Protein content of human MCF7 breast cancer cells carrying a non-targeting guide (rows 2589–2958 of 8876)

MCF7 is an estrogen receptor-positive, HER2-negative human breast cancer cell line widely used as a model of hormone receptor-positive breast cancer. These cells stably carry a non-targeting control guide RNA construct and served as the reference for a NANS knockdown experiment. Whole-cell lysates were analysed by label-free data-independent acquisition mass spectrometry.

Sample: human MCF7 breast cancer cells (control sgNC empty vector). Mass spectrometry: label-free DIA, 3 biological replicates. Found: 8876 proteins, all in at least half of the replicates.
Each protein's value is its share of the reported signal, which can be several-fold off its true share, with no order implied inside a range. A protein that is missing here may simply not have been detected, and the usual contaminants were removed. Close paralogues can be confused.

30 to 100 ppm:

| gene | protein id | protein name |
| --- | --- | --- |
| AAMP | Q13685 | Angio-associated migratory cell protein |
| AASDHPPT | Q9NRN7 | L-aminoadipate-semialdehyde dehydrogenase-phosphopantetheinyl transferase |
| ABCA12 | Q86UK0 | Glucosylceramide transporter ABCA12 |
| ABCC1 | P33527 | Multidrug resistance-associated protein 1 |
| ABRACL | Q9P1F3 | Costars family protein ABRACL |
| ACOX3 | O15254 | Peroxisomal acyl-coenzyme A oxidase 3 |
| ACP2 | P11117 | Lysosomal acid phosphatase |
| ACSF2 | Q96CM8 | Medium-chain acyl-CoA ligase ACSF2, mitochondrial |
| ACSS2 | Q9NR19 | Acetyl-coenzyme A synthetase, cytoplasmic |
| ACTA2/ACTC1/ACTA1 | P62736 | Actin, aortic smooth muscle |
| ACTR1A | P61163 | Alpha-centractin |
| ADAM15 | Q13444 | Disintegrin and metalloproteinase domain-containing protein 15 |
| ADD1 | P35611 | Alpha-adducin |
| AFDN | P55196 | Afadin |
| AFF4 | Q9UHB7 | AF4/FMR2 family member 4 |
| AFG2A | Q8NB90 | ATPase family gene 2 protein homolog A |
| AKAP1 | Q92667 | A-kinase anchor protein 1, mitochondrial |
| AKAP8L | Q9ULX6 | A-kinase anchor protein 8-like |
| ANK3 | Q12955 | Ankyrin-3 |
| ANKRD16 | Q6P6B7 | Ankyrin repeat domain-containing protein 16 |
| AP1M1 | Q9BXS5 | AP-1 complex subunit mu-1 |
| APPL1 | Q9UKG1 | DCC-interacting protein 13-alpha |
| ARID1A | O14497 | AT-rich interactive domain-containing protein 1A |
| ARIH1 | Q9Y4X5 | E3 ubiquitin-protein ligase ARIH1 |
| ARL6IP4 | Q66PJ3 | ADP-ribosylation factor-like protein 6-interacting protein 4 |
| ATG3 | Q9NT62 | Ubiquitin-like-conjugating enzyme ATG3 |
| ATP5MF-PTCD1 | G3V325 | ATP5MF-PTCD1 readthrough |
| ATPAF2 | Q8N5M1 | ATP synthase mitochondrial F1 complex assembly factor 2 |
| BAIAP2L1 | Q9UHR4 | BAR/IMD domain-containing adapter protein 2-like 1 |
| BCCIP | Q9P287 | BRCA2 and CDKN1A-interacting protein |
| BCKDHA | P12694 | 2-oxoisovalerate dehydrogenase subunit alpha, mitochondrial |
| BCL9L | Q86UU0 | B-cell CLL/lymphoma 9-like protein |
| BCOR | Q6W2J9 | BCL-6 corepressor |
| BOD1L1 | Q8NFC6 | Biorientation of chromosomes in cell division protein 1-like 1 |
| BRMS1L | Q5PSV4 | Breast cancer metastasis-suppressor 1-like protein |
| CAPN2 | P17655 | Calpain-2 catalytic subunit |
| CASP8 | Q14790 | Caspase-8 |
| CBX4 | O00257 | E3 SUMO-protein ligase CBX4 |
| CBX8 | Q9HC52 | Chromobox protein homolog 8 |
| CC2D1A | Q6P1N0 | Coiled-coil and C2 domain-containing protein 1A |
| CCDC86 | Q9H6F5 | Coiled-coil domain-containing protein 86 |
| CD46 | P15529 | Membrane cofactor protein |
| CDK5RAP1 | Q96SZ6 | Mitochondrial tRNA methylthiotransferase CDK5RAP1 |
| CENPB | P07199 | Major centromere autoantigen B |
| CERS6 | Q6ZMG9 | Ceramide synthase 6 |
| CGN | Q9P2M7 | Cingulin |
| CHD1L | Q86WJ1 | Chromodomain-helicase-DNA-binding protein 1-like |
| CHD8 | Q9HCK8 | Chromodomain-helicase-DNA-binding protein 8 |
| CHEK2 | O96017 | Serine/threonine-protein kinase Chk2 |
| CHID1 | Q9BWS9 | Chitinase domain-containing protein 1 |
| CHMP4A | Q9BY43 | Charged multivesicular body protein 4a |
| CIAO1 | O76071 | Probable cytosolic iron-sulfur protein assembly protein CIAO1 |
| CLIC4 | Q9Y696 | Chloride intracellular channel protein 4 |
| CLTCL1 | P53675 | Clathrin heavy chain 2 |
| CNN2 | Q99439 | Calponin-2 |
| COPS7B | Q9H9Q2 | COP9 signalosome complex subunit 7b |
| COQ7 | Q99807 | NADPH-dependent 3-demethoxyubiquinone 3-hydroxylase, mitochondrial |
| CORO1C | Q9ULV4 | Coronin-1C |
| CPT2 | P23786 | Carnitine O-palmitoyltransferase 2, mitochondrial |
| CSNK1D | P48730 | Casein kinase I isoform delta |
| CST3 | P01034 | Cystatin-C |
| CTBP2 | P56545 | C-terminal-binding protein 2 |
| CTPS2 | Q9NRF8 | CTP synthase 2 |
| CTR9 | Q6PD62 | RNA polymerase-associated protein CTR9 homolog |
| CTSL | P07711 | Procathepsin L |
| CUL2 | Q13617 | Cullin-2 |
| CUL7 | Q14999 | Cullin-7 |
| CYC1 | P08574 | Cytochrome c1, heme protein, mitochondrial |
| CYP51A1 | Q16850 | Lanosterol 14-alpha demethylase |
| DCAF7 | P61962 | DDB1- and CUL4-associated factor 7 |
| DDX41 | Q9UJV9 | Probable ATP-dependent RNA helicase DDX41 |
| DDX49 | Q9Y6V7 | Probable ATP-dependent RNA helicase DDX49 |
| DDX54 | Q8TDD1 | ATP-dependent RNA helicase DDX54 |
| DHFR | P00374 | Dihydrofolate reductase |
| DHX16 | O60231 | Pre-mRNA-splicing factor ATP-dependent RNA helicase DHX16 |
| DHX36 | Q9H2U1 | ATP-dependent DNA/RNA helicase DHX36 |
| DHX38 | Q92620 | Pre-mRNA-splicing factor ATP-dependent RNA helicase PRP16 |
| DICER1 | Q9UPY3 | Endoribonuclease Dicer |
| DMAP1 | Q9NPF5 | DNA methyltransferase 1-associated protein 1 |
| DNAAF5 | Q86Y56 | Dynein axonemal assembly factor 5 |
| DNAJB2 | P25686 | DnaJ homolog subfamily B member 2 |
| DNAJC17 | Q9NVM6 | DnaJ homolog subfamily C member 17 |
| DNPH1 | O43598 | 5-hydroxymethyl-dUMP N-hydrolase |
| DOCK6 | Q96HP0 | Dedicator of cytokinesis protein 6 |
| DPH2 | Q9BQC3 | 2-(3-amino-3-carboxypropyl)histidine synthase subunit 2 |
| DUSP23 | Q9BVJ7 | Dual specificity protein phosphatase 23 |
| ECPAS | Q5VYK3 | Proteasome adapter and scaffold protein ECM29 |
| EDC3 | Q96F86 | Enhancer of mRNA-decapping protein 3 |
| EI24 | O14681 | Etoposide-induced protein 2.4 homolog |
| EIF1AD | Q8N9N8 | Probable RNA-binding protein EIF1AD |
| ELP1 | O95163 | Elongator complex protein 1 |
| EMC3 | Q9P0I2 | ER membrane protein complex subunit 3 |
| EML3 | Q32P44 | Echinoderm microtubule-associated protein-like 3 |
| ENAH | Q8N8S7 | Protein enabled homolog |
| ENDOD1 | O94919 | Endonuclease domain-containing 1 protein |
| EPB41L1 | Q9H4G0 | Band 4.1-like protein 1 |
| EPS15 | P42566 | Epidermal growth factor receptor substrate 15 |
| EXOC1 | Q9NV70 | Exocyst complex component 1 |
| EXOSC2 | Q13868 | Exosome complex component RRP4 |
| EXOSC4 | Q9NPD3 | Exosome complex component RRP41 |
| EXOSC5 | Q9NQT4 | Exosome complex component RRP46 |
| EXOSC7 | Q15024 | Exosome complex component RRP42 |
| FAH | P16930 | Fumarylacetoacetase |
| FAM98C | Q17RN3 | Protein FAM98C |
| FBXL15 | Q9H469 | F-box/LRR-repeat protein 15 |
| FKBP11 | Q9NYL4 | Peptidyl-prolyl cis-trans isomerase FKBP11 |
| FNBP4 | Q8N3X1 | Formin-binding protein 4 |
| FOXK1 | P85037 | Forkhead box protein K1 |
| FTO | Q9C0B1 | Alpha-ketoglutarate-dependent dioxygenase FTO |
| G3BP2 | Q9UN86 | Ras GTPase-activating protein-binding protein 2 |
| GALE | Q14376 | UDP-glucose 4-epimerase |
| GATAD2B | Q8WXI9 | Transcriptional repressor p66-beta |
| GATC | O43716 | Glutamyl-tRNA(Gln) amidotransferase subunit C, mitochondrial |
| GFM2 | Q969S9 | Ribosome-releasing factor 2, mitochondrial |
| GGA2 | Q9UJY4 | ADP-ribosylation factor-binding protein GGA2 |
| GINS2 | Q9Y248 | DNA replication complex GINS protein PSF2 |
| GLA | P06280 | Alpha-galactosidase A |
| GLS | O94925 | Glutaminase kidney isoform, mitochondrial |
| GLYR1 | Q49A26 | Cytokine-like nuclear factor N-PAC |
| GM2A | P17900 | Ganglioside GM2 activator |
| GMPR2 | Q9P2T1 | GMP reductase 2 |
| GOLIM4 | O00461 | Golgi integral membrane protein 4 |
| GOLM1 | Q8NBJ4 | Golgi membrane protein 1 |
| GPATCH11 | Q8N954 | G patch domain-containing protein 11 |
| GPR89A/GPR89B | B7ZAQ6 | Golgi pH regulator A |
| GPS2 | Q13227 | G protein pathway suppressor 2 |
| GPX8 | Q8TED1 | Probable glutathione peroxidase 8 |
| GYS1 | P13807 | Glycogen [starch] synthase, muscle |
| HACL1 | Q9UJ83 | 2-hydroxyacyl-CoA lyase 1 |
| HEXIM1 | O94992 | Protein HEXIM1 |
| HIF1AN | Q9NWT6 | Hypoxia-inducible factor 1-alpha inhibitor |
| HIP1 | O00291 | Huntingtin-interacting protein 1 |
| HMGCL | P35914 | Hydroxymethylglutaryl-CoA lyase, mitochondrial |
| HNRNPLL | Q8WVV9 | Heterogeneous nuclear ribonucleoprotein L-like |
| HPDL | Q96IR7 | 4-hydroxyphenylpyruvate dioxygenase-like protein |
| HPGD | P15428 | 15-hydroxyprostaglandin dehydrogenase [NAD(+)] |
| HPS6 | Q86YV9 | BLOC-2 complex member HPS6 |
| HSCB | Q8IWL3 | Iron-sulfur cluster co-chaperone protein HscB |
| HSD17B8 | Q92506 | (3R)-3-hydroxyacyl-CoA dehydrogenase |
| HSPA14 | Q0VDF9 | Heat shock 70 kDa protein 14 |
| IDH3B | O43837 | Isocitrate dehydrogenase [NAD] subunit beta, mitochondrial |
| IDH3G | P51553 | Isocitrate dehydrogenase [NAD] subunit gamma, mitochondrial |
| ILKAP | Q9H0C8 | Integrin-linked kinase-associated serine/threonine phosphatase 2C |
| INPPL1 | O15357 | Phosphatidylinositol 3,4,5-trisphosphate 5-phosphatase 2 |
| INTS5 | Q6P9B9 | Integrator complex subunit 5 |
| IPO9 | Q96P70 | Importin-9 |
| IRF9 | Q00978 | Interferon regulatory factor 9 |
| ISCA1 | Q9BUE6 | Iron-sulfur cluster assembly 1 homolog, mitochondrial |
| KCTD5 | Q9NXV2 | BTB/POZ domain-containing protein KCTD5 |
| KIAA0319L | Q8IZA0 | Dyslexia-associated protein KIAA0319-like protein |
| KLC2 | Q9H0B6 | Kinesin light chain 2 |
| KYAT3 | Q6YP21 | Kynurenine--oxoglutarate transaminase 3 |
| LAMTOR2 | Q9Y2Q5 | Ragulator complex protein LAMTOR2 |
| LARP4 | Q71RC2 | La-related protein 4 |
| LBR | Q14739 | Delta(14)-sterol reductase LBR |
| LEMD3 | Q9Y2U8 | Inner nuclear membrane protein Man1 |
| LIG1 | P18858 | DNA ligase 1 |
| LIG4 | P49917 | DNA ligase 4 |
| LIMS1 | P48059 | LIM and senescent cell antigen-like-containing domain protein 1 |
| LRATD2 | Q96KN1 | Protein LRATD2 |
| LRRC16A | B2RTQ5 | LRRC16A protein |
| LRRC8C | Q8TDW0 | Volume-regulated anion channel subunit LRRC8C |
| LRWD1 | Q9UFC0 | Leucine-rich repeat and WD repeat-containing protein 1 |
| LSR | Q86X29 | Lipolysis-stimulated lipoprotein receptor |
| LYPLAL1 | Q5VWZ2 | Lysophospholipase-like protein 1 |
| MAF1 | Q9H063 | Repressor of RNA polymerase III transcription MAF1 homolog |
| MAIP1 | Q8WWC4 | m-AAA protease-interacting protein 1, mitochondrial |
| MAP3K4 | Q9Y6R4 | Mitogen-activated protein kinase kinase kinase 4 |
| MAPK9 | P45984 | Mitogen-activated protein kinase 9 |
| MBOAT7 | Q96N66 | Membrane-bound acylglycerophosphatidylinositol O-acyltransferase MBOAT7 |
| MED16 | Q9Y2X0 | Mediator of RNA polymerase II transcription subunit 16 |
| METTL3 | Q86U44 | N(6)-adenosine-methyltransferase catalytic subunit METTL3 |
| MFSD1 | Q9H3U5 | Lysosomal dipeptide transporter MFSD1 |
| MFSD10 | Q14728 | Major facilitator superfamily domain-containing protein 10 |
| MINPP1 | Q9UNW1 | Multiple inositol polyphosphate phosphatase 1 |
| MIPEP | Q99797 | Mitochondrial intermediate peptidase |
| MLYCD | O95822 | Malonyl-CoA decarboxylase, mitochondrial |
| MMS19 | Q96T76 | MMS19 nucleotide excision repair protein homolog |
| MORF4L2 | Q15014 | Mortality factor 4-like protein 2 |
| MPV17 | P39210 | Mitochondrial inner membrane protein Mpv17 |
| MPZL2 | O60487 | Myelin protein zero-like protein 2 |
| MRPL24 | Q96A35 | Large ribosomal subunit protein uL24m |
| MRPL48 | Q96GC5 | Large ribosomal subunit protein mL48 |
| MRPS2 | Q9Y399 | Small ribosomal subunit protein uS2m |
| MRPS30 | Q9NP92 | Large ribosomal subunit protein mL65 |
| MRPS5 | P82675 | Small ribosomal subunit protein uS5m |
| MSI2 | Q96DH6 | RNA-binding protein Musashi homolog 2 |
| MTHFS | P49914 | 5-formyltetrahydrofolate cyclo-ligase |
| MYO9B | Q13459 | Unconventional myosin-IXb |
| NCBP2 | P52298 | Nuclear cap-binding protein subunit 2 |
| NCBP3 | Q53F19 | Nuclear cap-binding protein subunit 3 |
| NCDN | Q9UBB6 | Neurochondrin |
| NCKAP1 | Q9Y2A7 | Nck-associated protein 1 |
| NDUFA5 | Q16718 | NADH dehydrogenase [ubiquinone] 1 alpha subcomplex subunit 5 |
| NDUFA6 | P56556 | NADH dehydrogenase [ubiquinone] 1 alpha subcomplex subunit 6 |
| NDUFB1 | O75438 | NADH dehydrogenase [ubiquinone] 1 beta subcomplex subunit 1 |
| NECTIN2 | Q92692 | Nectin-2 |
| NEMF | O60524 | Ribosome quality control complex subunit NEMF |
| NOC4L | Q9BVI4 | Nucleolar complex protein 4 homolog |
| NOL12 | Q9UGY1 | Nucleolar protein 12 |
| NOMO2 | Q5JPE7 | BOS complex subunit NOMO2 |
| NRM | Q8IXM6 | Nurim |
| NT5C | Q8TCD5 | 5'(3')-deoxyribonucleotidase, cytosolic type |
| NUBP2 | Q9Y5Y2 | Cytosolic Fe-S cluster assembly factor NUBP2 |
| NUCB2 | P80303 | Nucleobindin-2 |
| NUDCD3 | Q8IVD9 | NudC domain-containing protein 3 |
| NUDT16L1 | Q9BRJ7 | Tudor-interacting repair regulator protein |
| NUP160 | Q12769 | Nuclear pore complex protein Nup160 |
| NUP43 | Q8NFH3 | Nucleoporin Nup43 |
| NUP54 | Q7Z3B4 | Nucleoporin p54 |
| NVL | O15381 | Nuclear valosin-containing protein-like |
| OARD1 | Q9Y530 | ADP-ribose glycohydrolase OARD1 |
| ORMDL1 | Q9P0S3 | ORM1-like protein 1 |
| OSGEPL1 | Q9H4B0 | tRNA N6-adenosine threonylcarbamoyltransferase, mitochondrial |
| OXA1L | Q15070 | Mitochondrial inner membrane protein OXA1L |
| OXCT1 | P55809 | Succinyl-CoA:3-ketoacid coenzyme A transferase 1, mitochondrial |
| PALLD | Q8WX93 | Palladin |
| PAM16 | A0A0A6YYL4 | Coronin |
| PAN2 | Q504Q3 | PAN2-PAN3 deadenylation complex catalytic subunit PAN2 |
| PBK | Q96KB5 | Lymphokine-activated killer T-cell-originated protein kinase |
| PCGF2 | P35227 | Polycomb group RING finger protein 2 |
| PCGF3 | Q3KNV8 | Polycomb group RING finger protein 3 |
| PCID2 | Q5JVF3 | PCI domain-containing protein 2 |
| PDK3 | Q15120 | [Pyruvate dehydrogenase (acetyl-transferring)] kinase isozyme 3, mitochondrial |
| PEA15 | Q15121 | Astrocytic phosphoprotein PEA-15 |
| PFKFB2 | O60825 | 6-phosphofructo-2-kinase/fructose-2,6-bisphosphatase 2 |
| PHACTR4 | Q8IZ21 | Phosphatase and actin regulator 4 |
| PHF3 | Q92576 | PHD finger protein 3 |
| PHPT1 | Q9NRX4 | 14 kDa phosphohistidine phosphatase |
| PIN4 | Q9Y237 | Peptidyl-prolyl cis-trans isomerase NIMA-interacting 4 |
| PITHD1 | Q9GZP4 | PITH domain-containing protein 1 |
| PLGRKT | Q9HBL7 | Plasminogen receptor (KT) |
| PLRG1 | O43660 | Pleiotropic regulator 1 |
| PNPLA6 | Q8IY17 | Patatin-like phospholipase domain-containing protein 6 |
| POGLUT1 | Q8NBL1 | Protein O-glucosyltransferase 1 |
| POGZ | Q7Z3K3 | Pogo transposable element with ZNF domain |
| POLD1 | P28340 | DNA polymerase delta catalytic subunit |
| POLD3 | Q15054 | DNA polymerase delta subunit 3 |
| POLR1E | Q9GZS1 | DNA-directed RNA polymerase I subunit RPA49 |
| POLR2C | P19387 | DNA-directed RNA polymerase II subunit RPB3 |
| POLR2J2 | Q9GZM3 | DNA-directed RNA polymerase II subunit RPB11-b1 |
| POMP | Q9Y244 | Proteasome maturation protein |
| PPP1R10 | Q96QC0 | Serine/threonine-protein phosphatase 1 regulatory subunit 10 |
| PPP4R3A | Q6IN85 | Serine/threonine-protein phosphatase 4 regulatory subunit 3A |
| PPWD1 | Q96BP3 | Peptidylprolyl isomerase domain and WD repeat-containing protein 1 |
| PRCC | Q92733 | Proline-rich protein PRCC |
| PRKAA1 | Q13131 | 5'-AMP-activated protein kinase catalytic subunit alpha-1 |
| PRKACA | P17612 | cAMP-dependent protein kinase catalytic subunit alpha |
| PRKAG1 | P54619 | 5'-AMP-activated protein kinase subunit gamma-1 |
| PRKAR2A | P13861 | cAMP-dependent protein kinase type II-alpha regulatory subunit |
| PRKD2 | Q9BZL6 | Serine/threonine-protein kinase D2 |
| PRORP | O15091 | Mitochondrial ribonuclease P catalytic subunit |
| PRP4K | Q13523 | Serine/threonine-protein kinase PRP4 homolog |
| PRPF38A | Q8NAV1 | Pre-mRNA-splicing factor 38A |
| PTK2B | Q14289 | Protein-tyrosine kinase 2-beta |
| PTPN2 | P17706 | Tyrosine-protein phosphatase non-receptor type 2 |
| PTPN23 | Q9H3S7 | Tyrosine-protein phosphatase non-receptor type 23 |
| PUSL1 | Q8N0Z8 | tRNA pseudouridine synthase-like 1 |
| PWP2 | Q15269 | Periodic tryptophan protein 2 homolog |
| PXN | P49023 | Paxillin |
| RAB33B | Q9H082 | Ras-related protein Rab-33B |
| RABL3 | Q5HYI8 | Rab-like protein 3 |
| RAD50 | Q92878 | DNA repair protein RAD50 |
| RALGAPB | Q86X10 | Ral GTPase-activating protein subunit beta |
| RANBP3 | Q9H6Z4 | Ran-binding protein 3 |
| RAP2B | P61225 | Ras-related protein Rap-2b |
| RBM5 | P52756 | RNA-binding protein 5 |
| RBM7 | Q9Y580 | RNA-binding protein 7 |
| RBMX2 | Q9Y388 | RNA-binding motif protein, X-linked 2 |
| RELA | Q04206 | Transcription factor p65 |
| RHOT1 | Q8IXI2 | Mitochondrial Rho GTPase 1 |
| RIF1 | Q5UIP0 | Telomere-associated protein RIF1 |
| RILPL1 | Q5EBL4 | RILP-like protein 1 |
| RNF121 | Q9H920 | E3 ubiquitin ligase RNF121 |
| RNF40 | O75150 | E3 ubiquitin-protein ligase BRE1B |
| RPF2 | Q9H7B2 | Ribosome production factor 2 homolog |
| RRP8 | O43159 | Ribosomal RNA-processing protein 8 |
| RRS1 | Q15050 | Ribosome biogenesis regulatory protein homolog |
| RSRC2 | Q7L4I2 | Arginine/serine-rich coiled-coil protein 2 |
| RTF1 | Q92541 | RNA polymerase-associated protein RTF1 homolog |
| RTKN | Q9BST9 | Rhotekin |
| RTL8C | A6ZKI3 | Retrotransposon Gag-like protein 8C |
| SCAF11 | Q99590 | Protein SCAF11 |
| SCAMP2 | O15127 | Secretory carrier-associated membrane protein 2 |
| SCYL2 | Q6P3W7 | SCY1-like protein 2 |
| SDF2L1 | Q9HCN8 | Stromal cell-derived factor 2-like protein 1 |
| SEH1L | Q96EE3 | Nucleoporin SEH1 |
| SEL1L | Q9UBV2 | Protein sel-1 homolog 1 |
| SF3B6 | Q9Y3B4 | Splicing factor 3B subunit 6 |
| SHC1 | P29353 | SHC-transforming protein 1 |
| SIAE | Q9HAT2 | Sialate O-acetylesterase |
| SLC12A7 | Q9Y666 | Solute carrier family 12 member 7 |
| SLC25A32 | Q9H2D1 | Solute carrier family 25 member 32 |
| SLC2A1 | P11166 | Solute carrier family 2, facilitated glucose transporter member 1 |
| SLC7A1 | P30825 | High affinity cationic amino acid transporter 1 |
| SMPD4 | Q9NXE4 | Sphingomyelin phosphodiesterase 4 |
| SMYD5 | Q6GMV2 | Protein-lysine N-trimethyltransferase SMYD5 |
| SNRPB2 | P08579 | U2 small nuclear ribonucleoprotein B'' |
| SPAG7 | O75391 | Sperm-associated antigen 7 |
| SPOUT1 | Q5T280 | 28S rRNA (uridine-N(3))-methyltransferase |
| SPRYD4 | Q8WW59 | SPRY domain-containing protein 4 |
| SRA1 | Q9HD15 | Steroid receptor RNA activator 1 |
| SRFBP1 | Q8NEF9 | Serum response factor-binding protein 1 |
| STAM2 | O75886 | Signal transducing adapter molecule 2 |
| STK10 | O94804 | Serine/threonine-protein kinase 10 |
| STRN3 | Q13033 | Striatin-3 |
| STXBP2 | Q15833 | Syntaxin-binding protein 2 |
| SULT2B1 | O00204 | Sulfotransferase 2B1 |
| SUMO1 | P63165 | Small ubiquitin-related modifier 1 |
| SYMPK | Q92797 | Symplekin |
| SYT7 | O43581 | Synaptotagmin-7 |
| TBC1D9B | Q66K14 | TBC1 domain family member 9B |
| TELO2 | Q9Y4R8 | Telomere length regulation protein TEL2 homolog |
| TES | Q9UGI8 | Testin |
| THNSL1 | Q8IYQ7 | Threonine synthase-like 1 |
| THOC3 | Q96J01 | THO complex subunit 3 |
| THOC5 | Q13769 | THO complex subunit 5 |
| TLE3 | Q04726 | Transducin-like enhancer protein 3 |
| TLE5 | Q08117 | TLE family member 5 |
| TM9SF1 | O15321 | Transmembrane 9 superfamily member 1 |
| TMED2 | Q15363 | Transmembrane emp24 domain-containing protein 2 |
| TMEM167A | Q8TBQ9 | Protein kish-A |
| TMEM87A | Q8NBN3 | Transmembrane protein 87A |
| TMPRSS13 | Q9BYE2 | Transmembrane protease serine 13 |
| TMX2 | Q9Y320 | Thioredoxin-related transmembrane protein 2 |
| TNPO3 | Q9Y5L0 | Transportin-3 |
| TOM1L1 | O75674 | TOM1-like protein 1 |
| TPMT | P51580 | Thiopurine S-methyltransferase |
| TPP2 | P29144 | Tripeptidyl-peptidase 2 |
| TRADD | Q15628 | Tumor necrosis factor receptor type 1-associated DEATH domain protein |
| TRIM24 | O15164 | Transcription intermediary factor 1-alpha |
| TRIM3 | O75382 | Tripartite motif-containing protein 3 |
| TRPM7 | Q96QT4 | Transient receptor potential cation channel subfamily M member 7 |
| TTC19 | Q6DKK2 | Tetratricopeptide repeat protein 19, mitochondrial |
| TTC27 | Q6P3X3 | Tetratricopeptide repeat protein 27 |
| TTI2 | Q6NXR4 | TELO2-interacting protein 2 |
| TTN | Q8WZ42 | Titin |
| TUSC2 | O75896 | Tumor suppressor candidate 2 |
| UBE2O | Q9C0C9 | (E3-independent) E2 ubiquitin-conjugating enzyme |
| UBE2V1 | Q13404 | Ubiquitin-conjugating enzyme E2 variant 1 |
| UBE3A | Q05086 | Ubiquitin-protein ligase E3A |
| UBE3C | Q15386 | Ubiquitin-protein ligase E3C |
| UBLCP1 | Q8WVY7 | Ubiquitin-like domain-containing CTD phosphatase 1 |
| UBR5 | O95071 | E3 ubiquitin-protein ligase UBR5 |
| UFC1 | Q9Y3C8 | Ubiquitin-fold modifier-conjugating enzyme 1 |
| UFM1 | P61960 | Ubiquitin-fold modifier 1 |
| UNC119B | A6NIH7 | Protein unc-119 homolog B |
| UPF2 | Q9HAU5 | Regulator of nonsense transcripts 2 |
| UQCC1 | Q9NVA1 | Ubiquinol-cytochrome c reductase complex assembly factor 1 |
| UROD | P06132 | Uroporphyrinogen decarboxylase |
| USP15 | Q9Y4E8 | Ubiquitin carboxyl-terminal hydrolase 15 |
| UTP20 | O75691 | Small subunit processome component 20 homolog |
| VMA21 | Q3ZAQ7 | Vacuolar ATPase assembly integral membrane protein VMA21 |
| WASL | O00401 | Actin nucleation-promoting factor WASL |
| WDHD1 | O75717 | WD repeat and HMG-box DNA-binding protein 1 |
| WDR26 | Q9H7D7 | WD repeat-containing protein 26 |
| WDR4 | P57081 | tRNA (guanine-N(7)-)-methyltransferase non-catalytic subunit WDR4 |
| WDR74 | Q6RFH5 | WD repeat-containing protein 74 |
| WIZ | O95785 | Protein Wiz |
| WNK1 | Q9H4A3 | Serine/threonine-protein kinase WNK1 |
| XPC | Q01831 | DNA repair protein complementing XP-C cells |
| YIPF5 | Q969M3 | Protein YIPF5 |
| YLPM1 | P49750 | YLP motif-containing protein 1 |
| YTHDF2 | Q9Y5A9 | YTH domain-containing family protein 2 |
| ZMIZ1 | Q9ULJ6 | Zinc finger MIZ domain-containing protein 1 |
| ZMYM3 | Q14202 | Zinc finger MYM-type protein 3 |
| ZNF106 | Q9H2Y7 | Zinc finger protein 106 |
| ZNF281 | Q9Y2X9 | Zinc finger protein 281 |
| ZNF593 | O00488 | Zinc finger protein 593 |
| ZNF706 | Q9Y5V0 | Zinc finger protein 706 |